Vitis vinifera VIT_01s0127g00560 – protein-disulfide reductase [F6HHU9]

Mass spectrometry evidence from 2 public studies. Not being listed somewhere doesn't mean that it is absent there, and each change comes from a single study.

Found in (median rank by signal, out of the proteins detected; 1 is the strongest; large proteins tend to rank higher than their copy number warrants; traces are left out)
- leaf petiole (Vitis vinifera with Grapevine red blotch virus) [rank 2000 of 4000 (1 study)]
- leaf petiole [rank 2300 of 3900 (1 study)]

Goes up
- berry mesocarp of Niagara Rosada grapevine | veraison vs pre-veraison | 3.4x (n=3)
- berry mesocarp of Niagara Rosada grapevine | post-veraison vs pre-veraison | 3.9x (n=3)